== BED-type domain-containing protein (B0035.1) in Caenorhabditis elegans ==

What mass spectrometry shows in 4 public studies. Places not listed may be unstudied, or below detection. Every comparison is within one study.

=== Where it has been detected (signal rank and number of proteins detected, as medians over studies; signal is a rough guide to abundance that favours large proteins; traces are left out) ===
• whole body [rank 2700 of 5100 (3 studies, 2500 to 3500)]
• young adult [rank 2900 of 5400 (1 study)]

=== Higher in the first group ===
• whole adult C. elegans worms; day 5 vs day 1 of adulthood, wild type: 2-fold (n=4)
• whole adult C. elegans worms; day 15 vs day 1 of adulthood, wild type: 1.6-fold (n=4)

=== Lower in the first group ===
• whole adult C. elegans worms; daf-2(e1370) vs wild type, both at day 15 of adulthood: 1.7-fold (n=4)